# atg-2 – Autophagy-related protein 2 in Caenorhabditis elegans

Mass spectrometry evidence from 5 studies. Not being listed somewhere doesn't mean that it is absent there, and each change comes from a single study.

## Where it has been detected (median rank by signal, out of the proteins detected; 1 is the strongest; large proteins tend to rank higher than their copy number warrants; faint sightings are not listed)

* whole animal: #1800 of 6000 (1 study)
* whole body: #2100 of 5000 (2 studies, 860 to 3300)
* young adult: #3500 of 5400 (1 study)

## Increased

* day 5 vs day 1 of adulthood, wild type, in whole adult C. elegans worms: 2× (n=4)

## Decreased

* day 15 vs day 1 of adulthood, wild type, in whole adult C. elegans worms: 8.5× (n=4)

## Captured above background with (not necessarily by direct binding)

* Sip1 pull-down vs pre-immune serum control, at 20 °C, in antiserum co-immunoprecipitations from lysate of mixed-stage Caenorhabditis elegans worms: quantified only in Sip1 20 °C (n=3)
* Sip1 pull-down vs pre-immune serum control, at 37 °C, in antiserum co-immunoprecipitations from lysate of mixed-stage Caenorhabditis elegans worms: 2.9× (n=3)